Susd6 (Sushi domain-containing protein 6), Mus musculus

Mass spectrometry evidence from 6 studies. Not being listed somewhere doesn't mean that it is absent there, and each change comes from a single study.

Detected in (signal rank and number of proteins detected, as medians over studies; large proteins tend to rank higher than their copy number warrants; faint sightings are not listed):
mast cells  rank 2000 of 6600 (1 study)

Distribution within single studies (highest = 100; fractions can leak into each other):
fractions of 4T1 cells: small extracellular vesicles 100, motile vesicles 34, blebbisomes 26

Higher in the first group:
IL-4 vs untreated — cultured primary mouse mast cells — 1.7-fold (n=4)
IL-4 and IL-33 vs untreated — cultured primary mouse mast cells — 1.5-fold (n=4)
CpG vs mock — MutuDC dendritic cell line from mouse — quantified only in CpG (n=3)
bafilomycin A1 vs mock — MutuDC dendritic cell line from mouse — quantified only in BafA1 (n=3)

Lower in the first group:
day 3 vs day 0 of reprogramming, wild-type — mouse embryonic fibroblasts and early iPSC colonies during reprogramming with Yamanaka factors — 2.5-fold (n=3)
day 3 vs day 0 of reprogramming, CYLD-deficient — mouse embryonic fibroblasts and early iPSC colonies during reprogramming with Yamanaka factors — 2-fold (n=3)
IgE and IL-33 vs untreated — cultured primary mouse mast cells — 2.6-fold (n=4)

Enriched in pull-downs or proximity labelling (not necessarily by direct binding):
LysoTag lysosome IP vs mock IP, wild-type VPS35 — anti-HA pull-downs from immortalized mouse embryonic fibroblasts — 8.5-fold (n=6)
LysoTag lysosome IP vs mock IP, VPS35 D620N — anti-HA pull-downs from immortalized mouse embryonic fibroblasts — 10-fold (n=6)
LysoTag lysosome IP vs mock IP — anti-HA pull-downs from homozygous VPS35 D620N knock-in mouse embryonic fibroblasts — 6.4-fold (n=6)

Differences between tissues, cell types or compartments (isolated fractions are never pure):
MoVes vs small EVs — extracellular vesicles from mouse 4T1 breast cancer cells — 2.7-fold lower (n=3)

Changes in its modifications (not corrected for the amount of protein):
S283 phosphorylation (Q8BGE4): MEK inhibitor vs DMSO — mouse Ba/F3 pro-B cells expressing JAK2 V617F — 2.3-fold lower (n=4)
S286 phosphorylation (Q8BGE4): MEK inhibitor vs DMSO — mouse Ba/F3 pro-B cells expressing JAK2 V617F — 2.3-fold lower (n=4)